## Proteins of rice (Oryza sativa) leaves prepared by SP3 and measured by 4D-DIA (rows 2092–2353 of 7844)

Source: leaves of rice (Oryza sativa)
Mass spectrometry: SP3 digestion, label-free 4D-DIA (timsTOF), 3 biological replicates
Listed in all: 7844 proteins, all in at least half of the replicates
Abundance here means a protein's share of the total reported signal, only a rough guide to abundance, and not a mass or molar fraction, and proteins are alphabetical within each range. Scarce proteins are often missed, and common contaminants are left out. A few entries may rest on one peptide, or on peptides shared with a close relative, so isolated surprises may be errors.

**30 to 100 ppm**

| gene name | name |
| --- | --- |
| 2ODD33 | Homoarginine-6-hydroxylase 2-ODD-233 |
| 4CLL1 | 4-coumarate--CoA ligase-like 1 |
| ABCG37 | ABC transporter G family member 37 |
| ADF2 | Actin-depolymerizing factor 2 |
| API5 | Apoptosis inhibitor 5-like protein API5 |
| ARG1 | Arginase 1, mitochondrial |
| atpE | ATP synthase epsilon chain, chloroplastic |
| B1157F09.10 | SAC domain protein 9 |
| BC1 | COBRA-like protein 5 |
| BIP103 | Proton pump-interactor BIP103 |
| COPZ2 | Coatomer subunit zeta-2 |
| CPK20 | Calcium-dependent protein kinase 20 |
| DJA6 | Chaperone protein dnaJ A6 |
| EXPB15 | Expansin-B15 |
| GYRA | Probable DNA gyrase subunit A, chloroplastic/mitochondrial |
| H3 | Histone H3.3 |
| ISPE | 4-diphosphocytidyl-2-C-methyl-D-erythritol kinase, chloroplastic |
| KMK0024M20.9 | Os06g0156600 protein |
| LOC_Os03g12810 | Maf family protein, putative, expressed |
| LOC_Os03g29350 | von Willebrand factor type A domain containing protein, expressed |
| LOC_Os11g24510 | Carboxypeptidase |
| LPA1/Os09g0572200 | P-loop NTPase domain-containing protein LPA1 |
| OJ1003_C06.126 | Esterase |
| OJ1008_C03.13-1 | Os02g0146900 protein |
| OJ1111_B11.16 | Dex1 protein |
| OJ1163_G04.105 | Os07g0508300 protein |
| OJ1165_F02.119 | Betaine aldehyde dehydrogenase-like |
| OJ1457_D07.109-1 | Type 1 RNA helicase |
| OJ1634_B10.107 | Os07g0599000 protein |
| OJ1743A09.5 | Beta-1,3-glucanase |
| Os01g0110400 | Acetoacetyl-coenzyme A thiolase |
| Os01g0179300 | Os01g0179300 protein |
| Os01g0207200 | Os01g0207200 protein |
| Os01g0223200 | Os01g0223200 protein |
| Os01g0232400 | Os01g0232400 protein |
| Os01g0235300 | Os01g0235300 protein |
| Os01g0248500 | Os01g0248500 protein |
| Os01g0269000 | hydroxymethylglutaryl-CoA lyase |
| Os01g0290100 | Putative L-cysteine desulfhydrase 1 |
| Os01g0314100 | Dihydrolipoamide acetyltransferase component of pyruvate dehydrogenase complex |
| Os01g0516600 | Os01g0516600 protein |
| Os01g0550900 | Os01g0550900 protein |
| Os01g0574600 | Os01g0574600 protein |
| Os01g0606133 | Os01g0606133 protein |
| Os01g0614500 | Os01g0614500 protein |
| Os01g0679700/Os05g0557000 | Large ribosomal subunit protein eL43z |
| Os01g0697100 | Glycosyltransferase |
| Os01g0698000 | Os01g0698000 protein |
| Os01g0725600 | BNR repeat domain protein-like |
| Os01g0739400 | Os01g0739400 protein |
| Os01g0742200 | Elongation factor 2 |
| Os01g0840100 | HSP70 |
| Os01g0878800 | 4,5-DOPA dioxygenase extradiol |
| Os01g0916200 | AP-4 complex subunit epsilon |
| Os01g0916600 | Os01g0916600 protein |
| Os01g0958700 | Os01g0958700 protein |
| Os02g0139300 | Os02g0139300 protein |
| Os02g0185300 | Cytochrome P450 |
| Os02g0205300 | 26S proteasome regulatory particle triple-A ATPase subunit6 |
| Os02g0245100 | Peroxin-7 |
| Os02g0448400 | CLB1 protein |
| Os02g0521300 | Copine III |
| Os02g0528200 | 1,4-alpha-glucan branching enzyme |
| Os02g0533000 | Os02g0533000 protein |
| Os02g0554300 | Os02g0554300 protein |
| Os02g0606800 | Isochorismatase hydrolase-like protein |
| Os02g0642300 | Probable ascorbate-specific transmembrane electron transporter 1 |
| Os02g0717500 | Os02g0717500 protein |
| Os02g0735100 | Os02g0735100 protein |
| Os02g0752200 | Beta-D-xylosidase |
| Os02g0785800 | Os02g0785800 protein |
| Os02g0832800 | Alpha-1,3-mannosyl-glycoprotein 2-beta-N-acetylglucosaminyltransferase |
| Os03g0101100 | Os03g0101100 protein |
| Os03g0116500 | Os03g0116500 protein |
| Os03g0135100 | glutathione transferase |
| Os03g0146000 | GTP-binding protein |
| Os03g0187000 | Os03g0187000 protein |
| Os03g0253100 | phosphomevalonate kinase |
| Os03g0268000 | Serine/threonine-protein phosphatase PP1 |
| Os03g0278200 | Os03g0278200 protein |
| Os03g0278400 | Os03g0278400 protein |
| Os03g0314500 | Os03g0314500 protein |
| Os03g0318400 | Os03g0318400 protein |
| Os03g0332700 | Os03g0332700 protein |
| Os03g0333200 | Os03g0333200 protein |
| Os03g0349000 | Nuclear pore protein |
| Os03g0425200 | Inosine-uridine preferring nucleoside hydrolase |
| Os03g0452300 | Small ribosomal subunit protein uS5c |
| Os03g0597600 | beta-aspartyl-peptidase |
| Os03g0666500 | Os03g0666500 protein |
| Os03g0708100 | Phytanoyl-CoA dioxygenase 1 |
| Os03g0750700 | Os03g0750700 protein |
| Os03g0762300 | Os03g0762300 protein |
| Os04g0107500 | OSJNBb0085F13.13 protein |
| Os04g0179100 | OSJNBa0052P16.8 protein |
| Os04g0358000 | Os04g0358000 protein |
| Os04g0443500 | Protein phosphatase methylesterase 1 |
| Os04g0447600 | OSJNBa0064H22.4 protein |
| Os04g0447800 | Glutamate decarboxylase |
| Os04g0480900 | OSJNBb0011N17.5 protein |
| Os04g0504800 | Polyadenylate-binding protein |
| Os04g0518000 | Adenosine kinase |
| Os04g0659500 | Probable protein phosphatase 2C 45 |
| Os04g0663100 | Os04g0663100 protein |
| Os05g0105050 | Os05g0105050 protein |
| Os05g0140800 | Glucose and ribitol dehydrogenase homolog |
| Os05g0145600 | Os05g0145600 protein |
| Os05g0155300 | Os05g0155300 protein |
| Os05g0163700 | Glutaryl-CoA dehydrogenase |
| Os05g0186300 | Malic enzyme |
| Os05g0270200 | Os05g0270200 protein |
| Os05g0297900 | Signal peptidase complex catalytic subunit SEC11 |
| Os05g0316200 | Os05g0316200 protein |
| Os05g0401000 | Os05g0401000 protein |
| Os05g0508300 | Os05g0508300 protein |
| Os05g0543400 | Farnesyl pyrophosphate synthase |
| Os05g0543700 | DnaJ |
| Os05g0549000 | Os05g0549000 protein |
| Os05g0557200 | Os05g0557200 protein |
| Os05g0566900 | Os05g0566900 protein |
| Os05g0568900 | DegP protease |
| Os05g0592600 | Eukaryotic translation initiation factor 5B |
| Os05g0597100 | Os05g0597100 protein |
| Os06g0111400 | Extra-large G-protein |
| Os06g0128300 | Os06g0128300 protein |
| Os06g0165800 | caffeoyl-CoA O-methyltransferase |
| Os06g0214300 | tuliposide A-converting enzyme |
| Os06g0237502 | Os06g0237502 protein |
| Os06g0246000 | G-box binding protein-like |
| Os06g0255100 | 2-oxoglutarate-dependent oxygenase |
| Os06g0320500 | Chlorophyll a-b binding protein, chloroplastic |
| Os06g0498400 | Os06g0498400 protein |
| Os06g0559500 | Os06g0559500 protein |
| Os06g0591600 | 2-on-2 hemoglobin |
| Os06g0687800 | Os06g0687800 protein |
| Os06g0702700 | Putative gamma-glutamylcyclotransferase |
| Os06g0717900 | Os06g0717900 protein |
| Os07g0105000 | Os07g0105000 protein |
| Os07g0162900 | Os07g0162900 protein |
| Os07g0186400 | Os07g0186400 protein |
| Os07g0187300 | Glycine-rich RNA-binding protein-like |
| Os07g0190800 | Thioredoxin H2-1 |
| Os07g0201500 | Glycosyltransferase |
| Os07g0539400 | Os07g0539400 protein |
| Os07g0608500 | 30S ribosomal protein S3, chloroplastic |
| Os07g0663700 | Os07g0663700 protein |
| Os07g0691200 | Os07g0691200 protein |
| Os07g0692900 | E1 ubiquitin-activating enzyme |
| Os08g0110800 | Os08g0110800 protein |
| Os08g0136800 | 33 kDa secretory protein |
| Os08g0141300 | Os08g0141300 protein |
| Os08g0203400 | non-specific serine/threonine protein kinase |
| Os08g0374000 | Os08g0374000 protein |
| Os08g0374100 | Os08g0374100 protein |
| Os08g0433100 | GDT1-like protein 5 |
| Os08g0544900 | Hydroxymethylglutaryl-CoA synthase |
| Os08g0556900 | Os08g0556900 protein |
| Os08g0559200 | 40S ribosomal protein S25 |
| Os09g0123100 | Cnot10 protein |
| Os09g0451000 | aminocyclopropanecarboxylate oxidase |
| Os09g0454600 | Os09g0454600 protein |
| Os09g0467100 | phosphoribosylaminoimidazolesuccinocarboxamide synthase |
| Os09g0487600 | Os09g0487600 protein |
| Os09g0538800 | CLB1 protein |
| Os09g0570300 | Os09g0570300 protein |
| Os09g0571400 | Peptidyl-prolyl cis-trans isomerase |
| Os10g0333700 | Dirigent protein |
| Os10g0467600 | Eukaryotic translation initiation factor isoform 4E-2 |
| Os10g0476000 | Os10g0476000 protein |
| Os10g0490800 | Os10g0490800 protein |
| Os10g0564300 | 60S ribosomal protein L27 |
| Os11g0123400 | ethanolamine-phosphate cytidylyltransferase |
| Os11g0140600 | Os11g0140600 protein |
| Os11g0181100 | Transmembrane 9 superfamily member |
| Os11g0216000 | Pyruvate kinase |
| Os11g0472500/Os08g0528500 | GDT1-like protein 3 |
| Os11g0593000 | Os11g0593000 protein |
| Os11g0644750 | Dirigent protein |
| Os12g0156400 | Os12g0156400 protein |
| Os12g0159600 | Os12g0159600 protein |
| Os12g0405200 | Os12g0405200 protein |
| Os12g0431700 | Os12g0431700 protein |
| Os12g0569300 | Os12g0569300 protein |
| OSJNBa0006M15.17 | OSJNBa0006M15.17 protein |
| OSJNBa0024J22.14 | OSJNBa0024J22.14 protein |
| OSJNBa0028F23.22 | Dirigent protein |
| OSJNBa0029C15.26 | Uncharacterized protein |
| OSJNBa0037H03.5 | Carboxypeptidase |
| OSJNBa0050F10.6 | Glutathione S-transferase |
| OSJNBa0060O17.11 | R40c1 protein |
| OSJNBa0073A21.8-1 | Cytochrome P450 |
| OSJNBb0029I19.9 | Protein kinase domain-containing protein |
| OSJNBb0046O12.33 | Glycosyltransferase |
| OSJNBb0060J21.31 | Vesicle trafficking protein |
| OSJNBb0072N21.10 | Glycerol-3-phosphate dehydrogenase |
| OSJNBb0081B07.22 | Os03g0822200 protein |
| OsJ_00575 | Phospholipase/carboxylesterase/thioesterase domain-containing protein |
| OsJ_00868 | Esterase |
| OsJ_02623 | PsbP C-terminal domain-containing protein |
| OsJ_04629 | Aspartokinase |
| OsJ_05202 | AT-hook motif nuclear-localized protein |
| OsJ_05928 | RRM domain-containing protein |
| OsJ_06971 | SAM domain-containing protein |
| OsJ_07472 | ACT domain-containing protein |
| OsJ_08514 | YbaK/aminoacyl-tRNA synthetase-associated domain-containing protein |
| OsJ_10236 | EF-hand domain-containing protein |
| OsJ_10590 | DUF7906 domain-containing protein |
| OsJ_10878 | Large ribosomal subunit protein uL6 alpha-beta domain-containing protein |
| OsJ_10957 | GDSL esterase/lipase |
| OsJ_10975 | Flavonoid 3',5'-hydroxylase |
| OsJ_12146 | Uncharacterized protein |
| OsJ_12449 | Uncharacterized protein |
| OsJ_12539 | GOLD domain-containing protein |
| OsJ_14840 | Nicotinate phosphoribosyltransferase |
| OsJ_14919 | Uncharacterized protein |
| OsJ_15669 | Ubiquitin carboxyl-terminal hydrolase |
| OsJ_16438 | Aspergillus nuclease S1 |
| OsJ_18066 | Protein kinase domain-containing protein |
| OsJ_18743 | beta-glucosidase |
| OsJ_19548 | GB1/RHD3-type G domain-containing protein |
| OsJ_22181 | NAD-dependent epimerase/dehydratase domain-containing protein |
| OsJ_23693 | Polygalacturonase |
| OsJ_24592 | X8 domain-containing protein |
| OsJ_25176 | CG-1 domain-containing protein |
| OsJ_25789 | Non-lysosomal glucosylceramidase |
| OsJ_25804 | RRM domain-containing protein |
| OsJ_29161 | Trehalose 6-phosphate phosphatase |
| OsJ_29309 | Haloacid dehalogenase-like hydrolase domain-containing protein Sgpp |
| OsJ_30452 | Uncharacterized protein |
| OsJ_30528 | RRM domain-containing protein |
| OsJ_31562 | non-specific serine/threonine protein kinase |
| OsJ_31710 | UBC core domain-containing protein |
| OsJ_32168 | Uncharacterized protein |
| OsJ_32568 | J domain-containing protein |
| OsJ_32693 | Peroxidase |
| OsJ_34952 | Protein kinase domain-containing protein |
| OsJ_36750 | K Homology domain-containing protein |
| P0021C04.6 | Transmembrane protein Tmp21 |
| P0026H03.20-1 | Os02g0198700 protein |
| P0453D01.16-1 | Os08g0407200 protein |
| P0548D03.38-1 | GDP-mannose 4,6-dehydratase |
| P0592C06.125 | Eukaryotic translation initiation factor 3 subunit E |
| P0594D10.128 | Alcohol dehydrogenase |
| P0681F05.133 | 1-acyl-sn-glycerol-3-phosphate acyltransferase |
| P0686E06.32 | Conserved oligomeric Golgi complex subunit 7 |
| P0700A11.19 | Hypersensitive-induced response protein |
| P0701E03.3-1 | Os06g0211300 protein |
| P0705A05.111 | Iron inhibited ABC transporter 2 |
| P0705A05.112-2 | p-glycoprotein 1 |
| PDIL5-4 | Protein disulfide isomerase-like 5-4 |
| PSD2 | Phosphatidylserine decarboxylase proenzyme 2 |
| PYRD | Dihydroorotate dehydrogenase (quinone), mitochondrial |
| RIBA1 | Probable bifunctional riboflavin biosynthesis protein RIBA 1, chloroplastic |
| RPL5 | Large ribosomal subunit protein uL5c |
| SEC10 | Exocyst complex component 5 |
| SPS2 | Probable sucrose-phosphate synthase 2 |
| U2AF65A | Splicing factor U2af large subunit A |
| UGLYAH | Probable (S)-ureidoglycine aminohydrolase |
| URH1 | Probable uridine nucleosidase 1 |
| USP | UDP-sugar pyrophosphorylase |
| VLN3 | Villin-3 |
| VPS9A | Vacuolar protein sorting-associated protein 9A |